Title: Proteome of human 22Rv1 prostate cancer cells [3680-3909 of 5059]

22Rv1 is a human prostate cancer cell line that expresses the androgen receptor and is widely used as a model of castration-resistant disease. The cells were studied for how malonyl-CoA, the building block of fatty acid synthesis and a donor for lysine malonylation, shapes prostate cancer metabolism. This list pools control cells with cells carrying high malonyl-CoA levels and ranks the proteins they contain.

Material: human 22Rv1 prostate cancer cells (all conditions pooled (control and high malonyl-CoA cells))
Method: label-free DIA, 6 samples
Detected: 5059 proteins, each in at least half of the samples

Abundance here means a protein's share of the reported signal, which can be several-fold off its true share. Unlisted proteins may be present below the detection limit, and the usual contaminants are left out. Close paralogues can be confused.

BPNT2 | 15 ppm
FAU | 15 ppm, found in 5 of 6
TOX4/TOX/TOX3 | 15 ppm
WASH6P | 15 ppm
FOXK2 | 15 ppm
COG3 | 15 ppm
DHRS4 | 15 ppm
MED29 | 15 ppm
ABI2 | 15 ppm
CCNL1 | 15 ppm
HMMR | 15 ppm
MECP2 | 15 ppm
DMAP1 | 15 ppm
TNFAIP2 | 15 ppm
PTPMT1 | 15 ppm
LARP4B | 15 ppm
RPUSD2 | 15 ppm
STK4 | 15 ppm
SAR1B | 15 ppm
NPIPB9/NPIPB7/NPIPB6/… | 15 ppm
ZNF280C | 15 ppm
TRMT61A | 15 ppm
MAPKAPK3 | 15 ppm
UBE2C | 15 ppm
CREBBP | 15 ppm
SPRYD7 | 15 ppm
PLPP2 | 15 ppm
PI4KA | 15 ppm
TRIOBP | 15 ppm
SLC35A4 | 15 ppm
TERF2 | 15 ppm
PRORP | 15 ppm
LRRC8A | 15 ppm
SLC12A4 | 15 ppm
MRPS12 | 15 ppm
OPTN | 15 ppm
SMG8 | 15 ppm
VPS51 | 15 ppm
ZPR1 | 15 ppm
COL15A1 | 15 ppm
ESAM | 15 ppm
MTARC1 | 15 ppm
WDR13 | 15 ppm
RAB11FIP5 | 15 ppm
RIOK1 | 15 ppm
CERT1 | 15 ppm
SCAMP2 | 15 ppm
SH3BP4 | 15 ppm
MEAK7 | 15 ppm
NUDT16L1 | 15 ppm
ZBED1 | 15 ppm
ZKSCAN1 | 15 ppm
FBXO2 | 14 ppm
RNF2 | 14 ppm
DAXX | 14 ppm
WDR48 | 14 ppm
PLCG1 | 14 ppm
ZNF592 | 14 ppm
MTFR1 | 14 ppm
CXorf38 | 14 ppm
RABEPK | 14 ppm
SRBD1 | 14 ppm
CXXC1 | 14 ppm
ECSIT | 14 ppm
PDE4D | 14 ppm
NCDN | 14 ppm
ISCU | 14 ppm
GSE1 | 14 ppm
SPC24 | 14 ppm
CHMP4A | 14 ppm
FOCAD | 14 ppm
BAG4 | 14 ppm
CCDC97 | 14 ppm
CDCA2 | 14 ppm
TDP1 | 14 ppm
DHPS | 14 ppm
TRAF6 | 14 ppm
MASTL | 14 ppm
SAMD11 | 14 ppm
SPATS2L | 14 ppm
DCUN1D5 | 14 ppm
PMF1 | 14 ppm
TAF2 | 14 ppm
BBX | 14 ppm
RPS6KA5 | 14 ppm
ARFGAP2 | 14 ppm
OARD1 | 14 ppm
CCDC134 | 14 ppm
PMM2 | 14 ppm
GTF2H3 | 14 ppm
LZTFL1 | 14 ppm
REPIN1 | 14 ppm
RBM33 | 14 ppm
CYFIP2 | 14 ppm
C1orf198 | 14 ppm
INCENP | 14 ppm
SMARCAD1 | 14 ppm
BLM | 14 ppm
ANK3 | 14 ppm
AP5Z1 | 14 ppm
ARAF | 14 ppm
PIP4K2B | 14 ppm
ZNF740 | 14 ppm
TTI2 | 14 ppm
NFX1 | 14 ppm
TRIM56 | 14 ppm
ORC5 | 14 ppm
CYP2S1 | 14 ppm
SGPP1 | 14 ppm
BAD | 14 ppm
SPTY2D1 | 14 ppm
CRELD1 | 14 ppm
MAU2 | 14 ppm
NOL7 | 14 ppm
PLEKHG3 | 14 ppm
ATP7A | 14 ppm
RAB4A | 14 ppm
TSSC4 | 14 ppm
TIMM10B | 14 ppm
RAPH1 | 14 ppm
WDR76 | 14 ppm
USP8 | 14 ppm
FUNDC2 | 14 ppm
FASTKD3 | 14 ppm
ARHGEF10 | 14 ppm
RAB12 | 14 ppm
POMT1 | 14 ppm
MYPN | 14 ppm
CCDC50 | 14 ppm
CAMK2D | 14 ppm
HOXC10 | 14 ppm
TM9SF1 | 14 ppm
PUS7L | 14 ppm
SPRYD4 | 14 ppm
RAP2B | 14 ppm
ITPR2 | 14 ppm
PDF | 13 ppm
CASP4 | 13 ppm
RAI1 | 13 ppm
INSR | 13 ppm
RRAGA | 13 ppm
HIKESHI | 13 ppm
AKAP9 | 13 ppm
NGLY1 | 13 ppm
C6orf120 | 13 ppm
IFRD2 | 13 ppm
BMP1/TLL1/TLL2 | 13 ppm
TYMP | 13 ppm
CBX4 | 13 ppm
EFL1 | 13 ppm
EXOC6B | 13 ppm
NCBP2 | 13 ppm
TACC3 | 13 ppm
AURKA | 13 ppm
MED31 | 13 ppm
XXYLT1 | 13 ppm
AKAP17A | 13 ppm
XPO4 | 13 ppm
NXN | 13 ppm
TRIM24 | 13 ppm
AP3S2 | 13 ppm
ATG7 | 13 ppm
XPO6 | 13 ppm
NEDD4 | 13 ppm
ZFAND1 | 13 ppm
ATP6V1F | 13 ppm
GLE1 | 13 ppm
MPHOSPH8 | 13 ppm
SLBP | 13 ppm
KCNK1 | 13 ppm
COL7A1 | 13 ppm
UQCC4 | 13 ppm
MARK3 | 13 ppm
FYN | 13 ppm
PTRH1 | 13 ppm
LDAH | 13 ppm
HELZ | 13 ppm
KRAS | 13 ppm
NUDCD2 | 13 ppm
CEP72 | 13 ppm
PLSCR3 | 13 ppm
RAB27B | 13 ppm
TLK2 | 13 ppm
MCRIP2 | 13 ppm
TRIM26 | 13 ppm
VIPAS39 | 13 ppm
ZNF574 | 13 ppm
INIP | 13 ppm
FAIM | 13 ppm
ARID4B | 13 ppm
ATRIP | 13 ppm
CRLF3 | 13 ppm
VPS13A | 13 ppm
CANT1 | 13 ppm
RPP38 | 13 ppm
GSK3A | 13 ppm
HELZ2 | 13 ppm
CKMT1A | 13 ppm
ANKZF1 | 13 ppm
RBM45 | 13 ppm
ZNG1B/ZNG1A/ZNG1E/… | 13 ppm
PHLDB2 | 13 ppm
HSPA2 | 13 ppm
TGFBR1 | 13 ppm
ALDH16A1 | 13 ppm
TMEM109 | 13 ppm
CTDSPL2 | 13 ppm
AAK1 | 13 ppm
STX10 | 13 ppm
RCCD1 | 13 ppm
SLC6A6 | 12 ppm
SCRN2 | 12 ppm
ADAM15 | 12 ppm
VPS50 | 12 ppm
CEP131 | 12 ppm
RXRB | 12 ppm
MON2 | 12 ppm
RAB20 | 12 ppm
PIGU | 12 ppm
BLOC1S5 | 12 ppm
VPS11 | 12 ppm
ATPAF2 | 12 ppm
PTTG1IP | 12 ppm, found in 4 of 6
RMND5A | 12 ppm
FARS2 | 12 ppm
MICOS13 | 12 ppm
POM121C/POM121 | 12 ppm
ABCF3 | 12 ppm
ZC3H7A | 12 ppm
TAOK1 | 12 ppm